## Mitochondrial uncoupling protein 2 (PUMP2) in Arabidopsis thaliana [Q9ZWG1]

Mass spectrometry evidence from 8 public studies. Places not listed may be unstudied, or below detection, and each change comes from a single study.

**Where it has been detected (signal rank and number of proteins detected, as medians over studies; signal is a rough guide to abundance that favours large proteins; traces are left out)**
* root | rank 2500 of 7600 (3 studies, 2300 to 3600)
* seed | rank 4200 of 7800 (1 study)
* whole plant | rank 5900 of 10000 (1 study)

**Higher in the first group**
* seedlings of Arabidopsis thaliana Col-0 | 150 mM NaCl for 2 days vs untreated, in Col-0 | quantified only in Col-0 salt (n=3)
* 8-day-old dark-grown seedlings of Arabidopsis thaliana | lon1-1 mutant vs wild type Col-0 | 1.8x (n=3)

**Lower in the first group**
* seeds of Arabidopsis thaliana accession Cvi-0 | imbibed (48 h) vs after-ripened seeds, monosomal fraction | 3.1x (n=3)